Title: isoleucine--tRNA ligase (NCU03575), Neurospora crassa

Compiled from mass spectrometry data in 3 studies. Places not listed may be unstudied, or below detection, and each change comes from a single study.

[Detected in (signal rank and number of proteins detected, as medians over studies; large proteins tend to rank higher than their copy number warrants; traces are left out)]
• mycelium; #44 of 3600 (1 study)
• cultured cells; #110 of 3200 (2 studies, 53 to 170)
• conidia; #140 of 3600 (1 study)